Title: Cytochrome P450 2B3 (Cyp2b3) in Rattus norvegicus

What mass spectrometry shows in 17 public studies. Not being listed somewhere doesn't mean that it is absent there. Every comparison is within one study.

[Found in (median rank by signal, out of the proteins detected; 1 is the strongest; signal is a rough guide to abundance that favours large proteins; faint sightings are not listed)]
* liver | rank 360 of 3000 (14 studies, middle half 190 to 480)
* primary hepatocytes | rank 400 of 2200 (1 study)
* liver microtissues | rank 340 of 880 (1 study)
* skeletal muscle | rank 950 of 1700 (1 study)

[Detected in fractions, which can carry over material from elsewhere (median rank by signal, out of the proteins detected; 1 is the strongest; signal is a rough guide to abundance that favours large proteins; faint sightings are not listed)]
* liver, microsomes | rank 120 of 5400 (1 study)

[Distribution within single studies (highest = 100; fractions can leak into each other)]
* liver 100, skeletal muscle 60

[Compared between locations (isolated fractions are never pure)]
* Rattus norvegicus | brain vs liver | quantified only in liver (n=3)
* Rattus norvegicus | kidney vs liver | quantified only in liver (n=3)
* Rattus norvegicus | testis vs liver, both fresh frozen | quantified only in liver frozen (n=4)